# RAB3GAP2 (Uncharacterized protein), Gallus gallus

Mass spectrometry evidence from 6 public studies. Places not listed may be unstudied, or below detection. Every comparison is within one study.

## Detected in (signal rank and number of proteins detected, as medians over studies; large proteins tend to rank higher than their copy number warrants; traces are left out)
- DT40 cells — rank 2100 of 6100 (1 study)
- brain — rank 2100 of 6300 (1 study)
- chondrogenic micromass culture — rank 2200 of 5900 (1 study)
- bursa of Fabricius (Gallus gallus with Reticuloendotheliosis virus) — rank 2700 of 5600 (1 study)
- liver — rank 3400 of 5300 (1 study)
- midbrain — rank 3500 of 5800 (1 study)

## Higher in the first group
- chondrogenic micromass cultures from chicken embryonic limb bud chondroprogenitor cells | day 15 vs day 1 of chondrogenic culture | 1.8× (n=3)
- chondrogenic micromass cultures from chicken embryonic limb bud chondroprogenitor cells | day 6 vs day 1 of chondrogenic culture | 1.8× (n=3)